## Aldo-keto reductase family 1 member C3-like 1 (Akr1c3l1), Rattus norvegicus

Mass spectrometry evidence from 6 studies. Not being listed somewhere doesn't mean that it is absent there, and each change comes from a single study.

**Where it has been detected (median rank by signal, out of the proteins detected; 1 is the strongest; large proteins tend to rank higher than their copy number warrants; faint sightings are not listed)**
- kidney — no. 890 of 6200 (4 studies, 440 to 2100)
- urine — no. 790 of 1900 (1 study)
- liver — no. 1500 of 4100 (3 studies, 1100 to 1900)
- kidney tubules — no. 2200 of 5900 (1 study)
- glomerulus — no. 3800 of 6200 (1 study)

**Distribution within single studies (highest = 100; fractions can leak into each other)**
- kidney 100

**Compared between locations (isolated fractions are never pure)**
- Rattus norvegicus | kidney vs liver | 3.1x higher (n=3)
- Rattus norvegicus | tubules vs glomeruli, after ex vivo perifusion | 3.9x higher (n=3)
- Rattus norvegicus | lung vs kidney | quantified only in kidney (n=4)
- Rattus norvegicus | testis vs kidney | quantified only in kidney (n=4)